**Homo sapiens RRP15-like protein (RRP15) (entries 1 to 223 of 670)**

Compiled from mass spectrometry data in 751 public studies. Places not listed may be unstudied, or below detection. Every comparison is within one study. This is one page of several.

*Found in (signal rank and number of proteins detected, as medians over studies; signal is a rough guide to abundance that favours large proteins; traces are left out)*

- Flp-In T-REx 293 cells  rank 420 of 8300 (1 study)
- Huh7 cells (Homo sapiens with MERS coronavirus)  rank 890 of 6900 (1 study)
- OV231 cells  rank 910 of 7200 (1 study)
- imBMEP-A cells  rank 640 of 3500 (1 study)
- NLF cells  rank 720 of 3600 (1 study)
- fibroblasts (Homo sapiens with Human betaherpesvirus 5)  rank 1000 of 6900 (1 study)
- SEM cells  rank 1200 of 8100 (1 study)
- Huh7 cells (Homo sapiens with SARS coronavirus)  rank 1100 of 6500 (1 study)
- PEO1 cells  rank 1100 of 6300 (1 study)
- HCT-15 cells  rank 1000 of 5900 (2 studies, 380 to 1700)
- SK-BR-3 cells  rank 1000 of 5700 (2 studies, 640 to 1400)
- MEL202 R625G-DEG cells  rank 1300 of 7900 (1 study)
- colon cancer cells  rank 1100 of 6100 (1 study)
- Flp-In 293 cells  rank 1300 of 7700 (1 study)
- NBL-S cells  rank 920 of 3900 (1 study)
- MD55A3 cells  rank 1400 of 7700 (1 study)
- 293T cells (Homo sapiens with Severe acute respiratory syndrome coronavirus 2)  rank 1400 of 7600 (1 study)
- aortic smooth muscle cells  rank 1200 of 5300 (1 study)
- BE(2)-C cells  rank 1400 of 7400 (1 study)
- RC-K8 cells  rank 1400 of 7800 (1 study)
- NT2 cells  rank 1300 of 6100 (2 studies, 1100 to 1500)
- PSN1 cells  rank 1600 of 8900 (1 study)
- T2 cells  rank 1200 of 4700 (1 study)
- trophectoderm-like cells  rank 1600 of 8600 (1 study)
- hematopoietic stem cells  rank 1000 of 3500 (1 study)
- OVCAR-3 cells  rank 1700 of 8700 (2 studies, 1600 to 1800)
- MDA-MB-231-LM2 cells  rank 1400 of 5600 (1 study)
- SUM159PT cells  rank 1400 of 5600 (5 studies, 810 to 2600)
- RD cells (Homo sapiens with Enterovirus A71)  rank 950 of 2600 (1 study)
- JHOC-5 cells  rank 1600 of 6900 (2 studies, 1300 to 1800)
- H460 cells  rank 1300 of 4800 (2 studies, 1200 to 1400)
- KM12 cells  rank 1500 of 6700 (1 study)
- A431 cells  rank 1700 of 8000 (2 studies, 950 to 2400)
- SF188 cells  rank 1000 of 2800 (1 study)
- 1321N1 cells  rank 2000 of 11000 (1 study)
- embryoid bodies  rank 1700 of 7200 (1 study)
- KM12L4a cells  rank 1500 of 5600 (1 study)
- RPMI-8226 cells  rank 1600 of 6200 (2 studies, 1200 to 1900)
- LUHMES cells  rank 1400 of 4700 (2 studies, 1200 to 1500)
- prostate cancer cells  rank 1800 of 8400 (2 studies, 1700 to 2000)
- diffuse intrinsic pontine glioma cells  rank 1000 of 2600 (1 study)
- OCI cells  rank 1100 of 2900 (1 study)
- 293T cells  rank 1500 of 5400 (2 studies, 1300 to 1600)
- CD4+ T cells  rank 1800 of 7700 (2 studies, 910 to 2700)
- SNU-423 cells  rank 1700 of 6600 (1 study)
- Hep3B2.1-7 cells  rank 1700 of 6600 (1 study)
- pluripotent stem cells  rank 1600 of 5600 (1 study)
- K562 cells  rank 1600 of 6200 (19 studies, middle half 1400 to 2200)
- HEK293T cells  rank 1500 of 5500 (41 studies, middle half 1300 to 1900)
- NCI-H23 cells  rank 1500 of 5400 (2 studies, 1500 to 1600)
- embryonic stem cells  rank 1800 of 7100 (6 studies, 1200 to 1900)
- ES-2 cells  rank 1500 of 4800 (1 study)
- HD-MB03 cells  rank 1400 of 4300 (2 studies, 1100 to 1700)
- A2780 cells  rank 1800 of 7300 (3 studies, 1500 to 1900)
- MFM223 and MDA-MB-231 cells  rank 1800 of 6900 (1 study)
- JSQ-3 cells  rank 1300 of 3300 (1 study)
- MEG-01 cells  rank 1900 of 7300 (2 studies, 1300 to 2500)
- Ishikawa cells  rank 1900 of 6800 (1 study)
- HEK293 cells  rank 1800 of 6500 (40 studies, middle half 1400 to 2100)
- Huh7 cells (Homo sapiens with Severe acute respiratory syndrome coronavirus 2)  rank 1700 of 5900 (2 studies, 1500 to 2000)
- SK-N-BE(2)-C cells  rank 1600 of 4700 (1 study)
- N/TERT-1 keratinocytes  rank 1900 of 6900 (1 study)
- MelJuSo cells  rank 1600 of 5000 (2 studies, 1600 to 1700)
- OCI-AML2 cells  rank 1700 of 5200 (2 studies, 1400 to 2000)
- T-REx-293 cells  rank 1900 of 7100 (2 studies, 1500 to 2400)
- MCF10A cells  rank 1900 of 6800 (6 studies, 980 to 2300)
- Jurkat cells  rank 1900 of 6500 (15 studies, middle half 1500 to 2600)
- A375 cells  rank 1800 of 5900 (12 studies, middle half 1500 to 2000)
- SK-MEL-28 cells  rank 1900 of 7000 (2 studies, 1600 to 2300)
- AGS cells  rank 1700 of 5300 (3 studies, 1700 to 1900)
- H441 cells  rank 2100 of 7600 (3 studies, 750 to 2300)
- RD cells  rank 2100 of 7700 (2 studies, 2000 to 2200)
- Huh7 cells  rank 2000 of 7400 (9 studies, middle half 1400 to 2100)
- KG-1 cells  rank 1900 of 6000 (1 study)
- HEK293 Flp-In cells  rank 2200 of 8400 (1 study)
- Huh7 xenograft tumor (Homo sapiens with Mus musculus)  rank 1600 of 4400 (1 study)
- SNU-C5 cells (Homo sapiens with Escherichia coli)  rank 2300 of 9100 (1 study)
- T-ALL cells  rank 1700 of 4800 (2 studies, 1100 to 2200)
- induced pluripotent stem cells  rank 2100 of 7300 (17 studies, middle half 1800 to 2800)
- EGI-1 cells  rank 1800 of 5800 (1 study)
- LS180 cells  rank 2500 of 11000 (1 study)
- GSC456 glioblastoma stem cells  rank 2000 of 7000 (1 study)
- SNU-C5 cells  rank 2200 of 8000 (1 study)
- Calu-3 cells  rank 2100 of 7400 (2 studies, 1500 to 2800)
- MDA-MB-468 cells  rank 2000 of 6700 (3 studies, 1100 to 2600)
- HaCaT cells  rank 2300 of 8400 (3 studies, 1700 to 2600)
- neuroblastoma cells  rank 1500 of 3800 (1 study)
- HCT116 cells  rank 1900 of 5900 (26 studies, middle half 1600 to 2300)
- QBI-293 cells  rank 2100 of 7000 (1 study)
- HAP1 cells  rank 2100 of 7100 (11 studies, middle half 1600 to 2300)
- HT-29 cells  rank 2200 of 7100 (6 studies, 1500 to 2600)
- BLM cells  rank 2200 of 7700 (1 study)
- BeWo b30 cells  rank 1600 of 4000 (1 study)
- pancreatic cancer cells  rank 2000 of 6300 (3 studies, 1400 to 2300)
- SW620 cells  rank 2100 of 6700 (4 studies, 1600 to 2600)
- MCF-7 cells  rank 2100 of 6500 (18 studies, middle half 1500 to 2600)
- A549 cells (Homo sapiens with Human adenovirus C serotype 5)  rank 1900 of 5600 (1 study)
- PC-3 cells  rank 2100 of 6900 (7 studies, 1300 to 3000)
- HEL92.1.7 cells  rank 2000 of 5800 (1 study)
- cancer cell lines  rank 2200 of 7300 (1 study)
- H1299 cells  rank 2000 of 5900 (2 studies)
- RMG-1 cells  rank 1300 of 2500 (1 study)
- RCC4 cells  rank 2100 of 6300 (1 study)
- EA.hy926 cells  rank 2300 of 7900 (2 studies, 1400 to 3300)
- gastric cancer cell lines  rank 2300 of 7500 (1 study)
- Expi293F cells  rank 1500 of 3400 (1 study)
- neural progenitor cells  rank 2200 of 7300 (3 studies, 1600 to 2700)
- MDA-MB-436 cells  rank 1100 of 1600 (1 study)
- SK-N-SH cells (Homo sapiens with Severe acute respiratory syndrome coronavirus 2)  rank 1800 of 4600 (1 study)
- OV81.2 cells  rank 2300 of 7200 (1 study)
- KCNR cells  rank 2500 of 8700 (1 study)
- SQ20B cells  rank 1500 of 3200 (1 study)
- NCI-H929 cells  rank 2500 of 8500 (1 study)
- NCI-H1568 cells  rank 2300 of 7200 (1 study)
- BPH1 cells  rank 1100 of 1600 (1 study)
- iPSC-derived midbrain progenitor cells  rank 2200 of 6700 (1 study)
- fibroblasts  rank 2300 of 7300 (3 studies, 1700 to 2800)
- Caco-2 cells (Homo sapiens with Severe acute respiratory syndrome coronavirus 2)  rank 1900 of 5100 (4 studies, 1800 to 2500)
- SKM-1 cells  rank 2100 of 6000 (1 study)
- SK-MEL-2 cells  rank 2200 of 6600 (1 study)
- SK-N-BE(2) cells (Homo sapiens with Human alphaherpesvirus 3)  rank 2000 of 5600 (1 study)
- HLE-B3 cells  rank 1900 of 4600 (1 study)
- HepG2 cells  rank 2300 of 7000 (16 studies, middle half 2100 to 2900)
- HSC-6 cells  rank 1600 of 3200 (1 study)
- SIG-M5 cells  rank 2100 of 5800 (1 study)
- KYSE-270 cells  rank 2500 of 8300 (1 study)
- pancreas  rank 2200 of 6200 (1 study)
- SW480 cells  rank 2300 of 6700 (8 studies, middle half 1900 to 2600)
- Mast97 cells  rank 2600 of 8700 (1 study)
- SK-MEL-239 cells  rank 1900 of 4700 (1 study)
- BEAS-2B cells  rank 2000 of 5200 (2 studies, 1700 to 2300)
- RKO cells  rank 2200 of 6100 (6 studies, 1900 to 2800)
- PLB-985 cells  rank 2200 of 5900 (1 study)
- LM3 cells  rank 2100 of 5300 (1 study)
- HUVEC  rank 2600 of 8500 (3 studies, 2300 to 3900)
- foreskin fibroblasts  rank 2400 of 7200 (1 study)
- T47D cells  rank 2200 of 5700 (4 studies, 1500 to 3400)
- U-87 MG cells  rank 2500 of 7900 (2 studies, 2300 to 2800)
- MIA PaCa-2 cells  rank 2200 of 6100 (9 studies, middle half 1700 to 2600)
- OCI-AML5 cells  rank 2200 of 5900 (1 study)
- iPSC-derived cardiomyocytes  rank 2700 of 8800 (2 studies, 1900 to 3500)
- MM.1S cells  rank 2200 of 5900 (7 studies, 1700 to 3100)
- WM-266-4 cells  rank 1400 of 2500 (1 study)
- breast cell lines  rank 1400 of 2300 (1 study)
- MDA-MB-231 cells  rank 2000 of 4900 (31 studies, middle half 1800 to 2700)
- IGROV1 cells  rank 2100 of 5200 (1 study)
- HT-1080 cells  rank 2100 of 5000 (5 studies, 1000 to 3600)
- CHLA-266 cells  rank 1500 of 2700 (1 study)
- HaCaT cells (Homo sapiens with Human alphaherpesvirus 1)  rank 2200 of 5800 (1 study)
- EBC-1 cells  rank 2100 of 5000 (2 studies, 1400 to 2700)
- A549 cells (Homo sapiens with Influenza A virus)  rank 2500 of 7100 (4 studies, 1700 to 3400)
- bone marrow plasma cells  rank 2100 of 4900 (2 studies, 1600 to 2500)
- JeKo-1 cells  rank 2200 of 5500 (1 study)
- SD-1 cells  rank 2200 of 5700 (1 study)
- K029A cells  rank 2400 of 6600 (1 study)
- HEK293A cells  rank 2000 of 4400 (1 study)
- SeAx cells  rank 1700 of 3500 (1 study)
- A-498 cells  rank 2500 of 7400 (1 study)
- BT-549 cells  rank 2500 of 7000 (3 studies, 1800 to 3300)
- KG-1a cells  rank 2300 of 6000 (1 study)
- HEL cells  rank 2200 of 5500 (1 study)
- SCC-25 cells  rank 1700 of 3300 (1 study)
- Ewing sarcoma cells  rank 2600 of 7300 (1 study)
- 451Lu cells  rank 1900 of 4000 (1 study)
- NCI-H660 cells  rank 2900 of 9500 (1 study)
- BT-474 cells  rank 2300 of 5800 (4 studies, 1800 to 3300)
- keratinocytes  rank 2100 of 4900 (1 study)
- H1975 cells  rank 1700 of 3000 (1 study)
- NIH:OVCAR-3 cells  rank 2100 of 4900 (1 study)
- hESC-derived organoids  rank 2600 of 7200 (1 study)
- cholangiocytes  rank 2600 of 7500 (1 study)
- lymphoma cell lines  rank 2900 of 9100 (1 study)
- OVSAHO cells  rank 2100 of 5000 (1 study)
- 1BR3-hTERT cells  rank 2600 of 7400 (1 study)
- SKOV3-IP1 cells  rank 2400 of 6300 (1 study)
- MM6 cells  rank 2300 of 5900 (1 study)
- A549 cells  rank 2400 of 6300 (24 studies, middle half 2000 to 3000)
- LNCaP AI cells  rank 2500 of 6700 (1 study)
- Kasumi-1 cells  rank 2200 of 5200 (2 studies, 1900 to 2500)
- VCaP cells  rank 2600 of 7100 (1 study)
- A549 cells (Homo sapiens with Severe acute respiratory syndrome coronavirus 2)  rank 2400 of 6000 (2 studies, 1900 to 2800)
- 22Rv1 cells  rank 2300 of 5600 (6 studies, 1100 to 2800)
- Panc-1 cells  rank 2500 of 6600 (5 studies, 1200 to 2600)
- NCI-H1975 cells  rank 2300 of 5500 (2 studies, 1700 to 2800)
- SH-SY5Y cells  rank 2700 of 7500 (12 studies, middle half 1800 to 3200)
- JJN-3 cells  rank 2800 of 8400 (1 study)
- U937 cells  rank 2300 of 5400 (6 studies, 1600 to 2600)
- ACH-3P cells  rank 1600 of 2600 (1 study)
- DU145 cells  rank 2400 of 6200 (2 studies, 1800 to 3100)
- HL-60 cells  rank 2400 of 5700 (3 studies, 1100 to 2700)
- NB1 cells  rank 2900 of 8300 (2 studies, 2700 to 3100)
- SK-MEL-147 cells  rank 2800 of 8000 (1 study)
- HMy2.C1R cells  rank 2800 of 7700 (1 study)
- C1R cells  rank 1500 of 2200 (1 study)
- OVCAR-8 cells  rank 2600 of 6600 (1 study)
- SK-N-BE(2) cells  rank 2600 of 6600 (2 studies, 2000 to 3100)
- low-grade serous ovarian carcinoma cell lines  rank 2300 of 5500 (1 study)
- aortic endothelial cells  rank 2900 of 8600 (1 study)
- proximal tubular epithelial cells  rank 2500 of 6400 (1 study)
- VL-17A cells  rank 2500 of 6100 (1 study)
- SK-N-SH cells (Homo sapiens with Japanese encephalitis virus)  rank 1800 of 3200 (1 study)
- naive pluripotent stem cells  rank 2100 of 4300 (1 study)
- DLD-1 cells  rank 2000 of 3800 (8 studies, middle half 1700 to 2300)
- stem cell-derived islets  rank 2200 of 4700 (1 study)
- SK-N-SH cells  rank 1800 of 3300 (1 study)
- RS4;11 cells  rank 2400 of 5800 (1 study)
- urothelial tumor cells  rank 1900 of 3700 (1 study)
- NALM-6 cells  rank 2900 of 8100 (1 study)
- SCC61 cells  rank 1800 of 3300 (1 study)
- A375R cells  rank 2400 of 5600 (1 study)
- GP2d cells  rank 2500 of 6200 (1 study)
- SK-N-SH cells (Homo sapiens with West Nile virus)  rank 1800 of 3200 (1 study)
- CuFi-5 cells  rank 1900 of 3700 (1 study)
- MOLM-13 cells  rank 2800 of 7600 (2 studies, 2500 to 3100)
- mesenchymal stem cells  rank 2700 of 6900 (2 studies, 2000 to 3400)
- coronary artery endothelial cells  rank 2200 of 4800 (2 studies, 1200 to 3200)
- OMM2.3 cells  rank 1900 of 3300 (1 study)
- MOLT-4 cells  rank 2400 of 5600 (2 studies, 2000 to 2800)
- U2OS cells  rank 2600 of 6400 (11 studies, middle half 2200 to 3200)
- LN-229 cells  rank 1700 of 2900 (1 study)
- fibroblasts (Homo sapiens with Murine respirovirus)  rank 2800 of 7300 (1 study)
- NB4 cells  rank 2500 of 6000 (1 study)
- HMC3 cells  rank 2900 of 8100 (2 studies, 1300 to 4600)